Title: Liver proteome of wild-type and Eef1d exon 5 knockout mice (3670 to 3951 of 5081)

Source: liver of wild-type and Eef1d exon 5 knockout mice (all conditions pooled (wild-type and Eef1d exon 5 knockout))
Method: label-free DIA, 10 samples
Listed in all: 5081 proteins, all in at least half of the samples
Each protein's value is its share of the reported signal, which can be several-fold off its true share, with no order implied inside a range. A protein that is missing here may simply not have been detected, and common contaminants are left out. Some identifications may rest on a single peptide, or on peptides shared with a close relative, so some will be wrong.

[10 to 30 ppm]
gene,name
Bloc1s3,Biogenesis of lysosome-related organelles complex 1 subunit 3
Brk1,Protein BRICK1
Chchd6,MICOS complex subunit Mic25
Commd6,COMM domain-containing protein 6
Ddx42,ATP-dependent RNA helicase DDX42
Entpd1,Ectonucleoside triphosphate diphosphohydrolase 1
Fip1l1,Pre-mRNA 3'-end-processing factor FIP1
Mrm2,"rRNA methyltransferase 2, mitochondrial"
Mup2,Major urinary protein 2
Nek6,Serine/threonine-protein kinase Nek6
Pex2,Peroxisome biogenesis factor 2
Pkn2,Serine/threonine-protein kinase N2
Pnkd,Probable thioesterase PNKD
Pnpla6,Patatin-like phospholipase domain-containing protein 6
Prps2,Ribose-phosphate pyrophosphokinase 2
Prpsap2,Phosphoribosyl pyrophosphate synthase-associated protein 2
Retreg3,Reticulophagy regulator 3
Riok3,Serine/threonine-protein kinase RIO3
Sorbs3,Vinexin
Spart,Spartin
Stra6l,Stimulated by retinoic acid gene 6 protein-like
Trmt5,tRNA (guanine(37)-N(1))-methyltransferase
Ubap2,Ubiquitin-associated protein 2
Vps53,Vacuolar protein sorting-associated protein 53 homolog
Yif1a,Protein YIF1A

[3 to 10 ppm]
gene name,description
Aamdc,Mth938 domain-containing protein
Abcg5,ATP-binding cassette sub-family G member 5
Abhd15,Protein ABHD15
Acbd6,Acyl-CoA-binding domain-containing protein 6
Acot4,Peroxisomal succinyl-coenzyme A thioesterase
Acta1,"Actin, alpha skeletal muscle"
Ada,Adenosine deaminase
Adck1,AarF domain-containing protein kinase 1
Aga,N(4)-(beta-N-acetylglucosaminyl)-L-asparaginase
Ahctf1,Protein ELYS
Alas1,"5-aminolevulinate synthase, non-specific, mitochondrial"
Angptl3,Angiopoietin-related protein 3
Aph1a,Gamma-secretase subunit APH-1A
Apoa2,Apolipoprotein A-II
Arfgap1,ADP-ribosylation factor GTPase-activating protein 1
Arhgap42,Rho GTPase-activating protein 42
Arhgap45,Rho GTPase-activating protein 45
Arhgap5,Rho GTPase-activating protein 5
Armc8,Armadillo repeat-containing protein 8
Armt1,Damage-control phosphatase ARMT1
Asap1,"Arf-GAP with SH3 domain, ANK repeat and PH domain-containing protein 1"
Atg2a,Autophagy-related protein 2 homolog A
Atp9b,Probable phospholipid-transporting ATPase IIB
Atxn2l,Ataxin-2-like protein
Atxn3,Ataxin-3
Bad,Bcl2-associated agonist of cell death
Bap18,
Bmp2k,BMP-2-inducible protein kinase
Brap,BRCA1-associated protein
C2cd2l,Phospholipid transfer protein C2CD2L
Camk2d,Calcium/calmodulin-dependent protein kinase type II subunit delta
Ccdc25,Coiled-coil domain-containing protein 25
Ccdc9,Coiled-coil domain-containing protein 9
Ccny,Cyclin-Y
Cd2bp2,CD2 antigen cytoplasmic tail-binding protein 2
Cdk11b,Cyclin-dependent kinase 11B
Cebpb,CCAAT/enhancer-binding protein beta
Chac2,Putative glutathione-specific gamma-glutamylcyclotransferase 2
Chmp5,Charged multivesicular body protein 5
Ciao2b,Cytosolic iron-sulfur assembly component 2B
Clasp1,CLIP-associating protein 1
Clasp2,CLIP-associating protein 2
Cnot8,CCR4-NOT transcription complex subunit 8
Cog3,Conserved oligomeric Golgi complex subunit 3
Cog4,Conserved oligomeric Golgi complex subunit 4
Coq10b,"Coenzyme Q-binding protein COQ10 homolog B, mitochondrial"
Cradd,Death domain-containing protein CRADD
Crygn,Gamma-crystallin N
Ctnnbl1,Beta-catenin-like protein 1
Ctps1,CTP synthase 1
Cwc27,Spliceosome-associated protein CWC27 homolog
Cwf19l1,CWF19-like protein 1
Cybc1,Cytochrome b-245 chaperone 1
Cyp2c55,Cytochrome P450 2C55
Cyria,CYFIP-related Rac1 interactor A
Dcaf1,DDB1- and CUL4-associated factor 1
Dctpp1,dCTP pyrophosphatase 1
Ddx27,Probable ATP-dependent RNA helicase DDX27
Denr,Density-regulated protein
Dgat2,Diacylglycerol O-acyltransferase 2
Dhrs13,Dehydrogenase/reductase SDR family member 13
Dnajc2,DnaJ homolog subfamily C member 2
Dnajc21,DnaJ homolog subfamily C member 21
Dock1,Dedicator of cytokinesis protein 1
Dock4,Dedicator of cytokinesis protein 4
Dpp8,Dipeptidyl peptidase 8
Dpp9,Dipeptidyl peptidase 9
Drap1,Dr1-associated corepressor
Dvl1,Segment polarity protein dishevelled homolog DVL-1
Dynll1,"Dynein light chain 1, cytoplasmic"
Ecm1,Extracellular matrix protein 1
Eef1akmt1,EEF1A lysine methyltransferase 1
EEF1AKNMT,
Eif1ax,"Eukaryotic translation initiation factor 1A, X-chromosomal"
Eif4ebp2,Eukaryotic translation initiation factor 4E-binding protein 2
Enpp4,Bis(5'-adenosyl)-triphosphatase enpp4
Epm2a,Laforin
Errfi1,ERBB receptor feedback inhibitor 1
Exosc4,Exosome complex component RRP41
Fam120c,Constitutive coactivator of PPAR-gamma-like protein 2
Fam83h,Protein FAM83H
Fbln1,Fibulin-1
Fbxo21,F-box only protein 21
Fermt3,Fermitin family homolog 3
Fhod1,FH1/FH2 domain-containing protein 1
Fnta,Protein farnesyltransferase/geranylgeranyltransferase type-1 subunit alpha
Ftsj3,pre-rRNA 2'-O-ribose RNA methyltransferase FTSJ3
Gatad2a,Transcriptional repressor p66 alpha
Gbp2,Guanylate-binding protein 2
Gdap2,Ganglioside-induced differentiation-associated protein 2
Ggt6,Glutathione hydrolase 6
Ghr,Growth hormone receptor
Gnb4,Guanine nucleotide-binding protein subunit beta-4
Gnpat,Dihydroxyacetone phosphate acyltransferase
Gpaa1,GPI-anchor transamidase component GPAA1
Gpn1,GPN-loop GTPase 1
Gsk3b,Glycogen synthase kinase-3 beta
Gtf2f1,General transcription factor IIF subunit 1
H2-K1,
Hdgfl2,Hepatoma-derived growth factor-related protein 2
Hgh1,Protein HGH1 homolog
Hlcs,Biotin--protein ligase
Hmbs,Porphobilinogen deaminase
Hook1,Protein Hook homolog 1
Ilvbl,2-hydroxyacyl-CoA lyase 2
Imp3,U3 small nucleolar ribonucleoprotein protein IMP3
Inpp5a,Inositol polyphosphate-5-phosphatase A
Ints11,Integrator complex subunit 11
Ints7,Integrator complex subunit 7
Isyna1,Inositol-3-phosphate synthase 1
Itprid2,Protein ITPRID2
Kat8,Histone acetyltransferase KAT8
Kif2a,Kinesin-like protein KIF2A
Klhl22,Kelch-like protein 22
Ktn1,Kinectin
Ldlrap1,Low density lipoprotein receptor adapter protein 1
Lpin2,Phosphatidate phosphatase LPIN2
Lsg1,Large subunit GTPase 1 homolog
Luc7l3,Luc7-like protein 3
Lyar,Cell growth-regulating nucleolar protein
Man1b1,"Endoplasmic reticulum mannosyl-oligosaccharide 1,2-alpha-mannosidase"
Map1lc3b,Microtubule-associated protein 1 light chain 3 beta
Map4k5,Mitogen-activated protein kinase kinase kinase kinase 5
Mapre1,Microtubule-associated protein RP/EB family member 1
Mark3,MAP/microtubule affinity-regulating kinase 3
Mars2,"Methionine--tRNA ligase, mitochondrial"
Masp1,Mannan-binding lectin serine protease 1
Mast2,Microtubule-associated serine/threonine-protein kinase 2
Mblac2,Acyl-coenzyme A thioesterase MBLAC2
Mettl20,
Mettl9,Protein-L-histidine N-pros-methyltransferase
Mgst3,"Glutathione S-transferase 3, mitochondrial"
Mib1,E3 ubiquitin-protein ligase MIB1
Mif4gd,MIF4G domain-containing protein
Mnda,
Mrps12,Small ribosomal subunit protein uS12m
Naa10,N-alpha-acetyltransferase 10
Naalad2,N-acetylated-alpha-linked acidic dipeptidase 2
Nap1l1,Nucleosome assembly protein 1-like 1
Ndufv3,"NADH dehydrogenase [ubiquinone] flavoprotein 3, mitochondrial"
Nek9,Serine/threonine-protein kinase Nek9
Nelfe,Negative elongation factor E
Nfia,Nuclear factor 1 A-type
Nol9,Polynucleotide 5'-hydroxyl-kinase NOL9
Nras,GTPase NRas
Nrbp1,Nuclear receptor-binding protein
Nsun4,
Nup43,Nucleoporin Nup43
Oma1,"Metalloendopeptidase OMA1, mitochondrial"
Osgep,tRNA N6-adenosine threonylcarbamoyltransferase
Pald1,Paladin
Pawr,PRKC apoptosis WT1 regulator protein
Pet117,"Protein PET117 homolog, mitochondrial"
Pex12,Peroxisome assembly protein 12
Pex13,Peroxisomal membrane protein PEX13
Pf4,Platelet factor 4
Pfn2,Profilin-2
Pik3r1,Phosphatidylinositol 3-kinase regulatory subunit alpha
Plrg1,Pleiotropic regulator 1
Pof1b,Protein POF1B
Polg2,DNA polymerase subunit gamma-2
Polr2i,DNA-directed RNA polymerase II subunit RPB9
Ppm1f,Protein phosphatase 1F
Ppm1l,Protein phosphatase 1L
Ppp1r2,Protein phosphatase inhibitor 2
Ppp2r5c,Serine/threonine-protein phosphatase 2A 56 kDa regulatory subunit gamma isoform
Ppp4r3a,Serine/threonine-protein phosphatase 4 regulatory subunit 3A
Prkd3,Serine/threonine-protein kinase D3
Proc,Vitamin K-dependent protein C
Prpf38a,Pre-mRNA-splicing factor 38A
Psen2,Presenilin-2
Ptk2b,Protein-tyrosine kinase 2-beta
Ptpn3,Tyrosine-protein phosphatase non-receptor type 3
Ptpn9,Tyrosine-protein phosphatase non-receptor type 9
Ptprc,Receptor-type tyrosine-protein phosphatase C
Raf1,RAF proto-oncogene serine/threonine-protein kinase
Rapgef4,Rap guanine nucleotide exchange factor 4
Raver1,Ribonucleoprotein PTB-binding 1
Rcbtb1,RCC1 and BTB domain-containing protein 1
Rcc1l,RCC1-like G exchanging factor-like protein
Rcn1,Reticulocalbin-1
Reps1,RalBP1-associated Eps domain-containing protein 1
Rhog,Rho-related GTP-binding protein RhoG
Rnf40,E3 ubiquitin-protein ligase BRE1B
Rock2,Rho-associated protein kinase 2
Rps27a,Ubiquitin-ribosomal protein eS31 fusion protein
Rragc,Ras-related GTP-binding protein C
Rrm1,Ribonucleoside-diphosphate reductase large subunit
Rrp12,RRP12-like protein
Sat2,Thialysine N-epsilon-acetyltransferase
Scyl1,N-terminal kinase-like protein
Serpind1,Heparin cofactor 2
Sh3glb2,Endophilin-B2
Sirt4,"NAD-dependent protein lipoamidase sirtuin-4, mitochondrial"
Skt,Sickle tail protein
Slc22a7,Solute carrier family 22 member 7
Slc25a19,Mitochondrial thiamine pyrophosphate carrier
Slc30a9,"Proton-coupled zinc antiporter SLC30A9, mitochondrial"
Slc38a10,Solute carrier family 38 member 10
Slc39a4,Zinc transporter ZIP4
Slc3a1,Amino acid transporter heavy chain SLC3A1
Slc44a2,Choline transporter-like protein 2
Slc47a1,Multidrug and toxin extrusion protein 1
Slc49a4,Solute carrier family 49 member 4
Slc7a6os,Probable RNA polymerase II nuclear localization protein SLC7A6OS
Smad2,Mothers against decapentaplegic homolog 2
Smarcd2,SWI/SNF-related matrix-associated actin-dependent regulator of chromatin subfamily D member 2
Smpd2,Sphingomyelin phosphodiesterase 2
Spag7,Sperm-associated antigen 7
Stap2,Signal-transducing adaptor protein 2
Stard13,StAR-related lipid transfer protein 13
Stk24,Serine/threonine-protein kinase 24
Stk38l,Serine/threonine-protein kinase 38-like
Stx6,Syntaxin-6
Synrg,Synergin gamma
Tab1,TGF-beta-activated kinase 1 and MAP3K7-binding protein 1
Tacc1,Transforming acidic coiled-coil-containing protein 1
Tbce,Tubulin-specific chaperone E
Tfb1m,"Dimethyladenosine transferase 1, mitochondrial"
Tgfbi,Transforming growth factor-beta-induced protein ig-h3
Thnsl1,Threonine synthase-like 1
Thumpd3,tRNA (guanine(6)-N(2))-methyltransferase THUMP3
Tmem106b,Transmembrane protein 106B
Tmprss6,Transmembrane protease serine 6
Tnc,Tenascin
Tnrc6b,Trinucleotide repeat-containing gene 6B protein
Tra2a,Transformer-2 protein homolog alpha
Trex1,Three-prime repair exonuclease 1
Triobp,TRIO and F-actin-binding protein
Trmu,Mitochondrial tRNA-specific 2-thiouridylase 1
Ttc19,"Tetratricopeptide repeat protein 19, mitochondrial"
Ttc39b,Tetratricopeptide repeat protein 39B
Ttc4,Tetratricopeptide repeat protein 4
Ttc7a,Tetratricopeptide repeat protein 7A
Tubb6,Tubulin beta-6 chain
Tubg1,Tubulin gamma-1 chain
Txlna,Alpha-taxilin
Ubap1,Ubiquitin-associated protein 1
Ubap2l,Ubiquitin-associated protein 2-like
Ube4b,Ubiquitin conjugation factor E4 B
Ubl5,Ubiquitin-like protein 5
Ubr1,E3 ubiquitin-protein ligase UBR1
Ubxn6,UBX domain-containing protein 6
Utp20,Small subunit processome component 20 homolog
Vamp4,Vesicle-associated membrane protein 4
Vps26c,Vacuolar protein sorting-associated protein 26C
Vps33b,Vacuolar protein sorting-associated protein 33B
Vrk3,Serine/threonine-protein kinase VRK3
Wdr24,GATOR2 complex protein WDR24
Wdr43,WD repeat-containing protein 43
Wdr81,WD repeat-containing protein 81
Xrn1,5'-3' exoribonuclease 1
Zc3h14,Zinc finger CCCH domain-containing protein 14
Zc3h18,Zinc finger CCCH domain-containing protein 18
Zfand6,AN1-type zinc finger protein 6
Zhx2,Zinc fingers and homeoboxes protein 2
Zswim8,Zinc finger SWIM domain-containing protein 8